rpl4 Putative ribosomal protein in Ixodes ricinus [A0A0K8RMJ6]

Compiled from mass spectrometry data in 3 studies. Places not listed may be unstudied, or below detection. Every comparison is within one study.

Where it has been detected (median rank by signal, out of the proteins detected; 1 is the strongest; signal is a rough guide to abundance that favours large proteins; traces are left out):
• midgut	rank 200 of 820 (3 studies, 160 to 370)

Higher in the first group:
• 1 day of feeding vs unfed — midgut of adult female Ixodes ricinus ticks — 3-fold (n=3)
• 3 days of feeding vs unfed — midgut of adult female Ixodes ricinus ticks — 4.4-fold (n=3)
• 6 days after detachment vs unfed — midgut of adult female Ixodes ricinus ticks — 2.3-fold (n=3)